== HexCer 18:1;O2/22:2;O ==

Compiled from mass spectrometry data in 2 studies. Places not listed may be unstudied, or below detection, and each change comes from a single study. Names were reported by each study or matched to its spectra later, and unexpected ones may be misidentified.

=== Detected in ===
- temporal cortex (Brodmann area 38) (Homo sapiens): 1 study
- cerebrum (Mus musculus): 1 study
- spinal cord (Mus musculus): 1 study

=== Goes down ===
- cerebrum of adult CST fl/fl mice | sulfatide deficiency vs control | 1.6-fold (n=6)
- cerebrum of adult CST fl/fl mice | sulfatide deficiency vs control, both Trem2 knockout | 1.8-fold (n=4)